== Polar metabolites in gastrocnemius muscle of sedentary adult female F344 rats (ion-pair LC-MS, negative mode) ==

Gastrocnemius muscle was taken from six-month-old female Fischer 344 rats that served as sedentary controls in an endurance-training study. These rats were placed on a stationary treadmill for 15 minutes a day, five days a week, for 8 weeks, to mirror the handling of the trained animals. The muscle was ground to a frozen powder and profiled for anionic polar metabolites by ion-pair reversed-phase LC-MS in negative mode.

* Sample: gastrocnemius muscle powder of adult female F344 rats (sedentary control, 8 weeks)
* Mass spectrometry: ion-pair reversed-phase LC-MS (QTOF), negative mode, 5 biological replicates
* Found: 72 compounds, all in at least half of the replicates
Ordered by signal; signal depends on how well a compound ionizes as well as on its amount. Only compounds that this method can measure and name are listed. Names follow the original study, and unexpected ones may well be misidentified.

* Hexose phosphate
* ATP
* Fructose 6-phosphate
* Lactic acid
* Taurine
* Glycerol 3-phosphate
* Glutathione
* ADP
* Citric acid or Isocitric acid
* NAD+
* Glutathione disulfide
* Phosphocreatine
* UTP
* Glutamic acid
* Leucine or Isoleucine
* NADH
* Leucine
* Alanine
* Tyrosine
* Valine
* UDP-N-acetylglucosamine
* Glutamine
* Isoleucine
* AMP
* Aspartic acid
* Creatine
* Phenylalanine
* GTP
* IMP
* Tryptophan
* Fructose 1,6-bisphosphate
* Pantothenic acid
* UDP-glucose
* 2-Phosphoglyceric acid or 3-Phosphoglyceric acid
* Erythrose 4-phosphate
* Methionine
* FAD
* NADP+
* Hexose
* N-Acetylglucosamine 1-phosphate
* UDP-glucuronic acid
* Proline
* Histidine
* Fumaric acid
* Citrulline
* UDP
* Pentose phosphate
* UMP
* Threonine
* Ornithine
* 2-Oxoglutaric acid
* Dihydroxyacetone phosphate
* Gluconic acid
* Inosine
* Creatinine
* Phosphoserine
* Pyruvic acid
* Asparagine
* Sedoheptulose 7-phosphate
* Glucose
* Xanthine
* Adenosine
* GDP
* GMP
* CMP
* Phosphoenolpyruvic acid
* NADPH
* Malic acid
* Hypoxanthine
* 6-Phosphogluconic acid
* Acetylphosphate
* Acetyl-CoA

Hexose phosphates, ATP, lactate, taurine, glutathione and ADP lead the list, which fits a glycolytic skeletal muscle with a large store of high-energy phosphates. Signal also depends on how well each compound ionizes, so the order between different metabolites is only a rough guide to their relative amounts.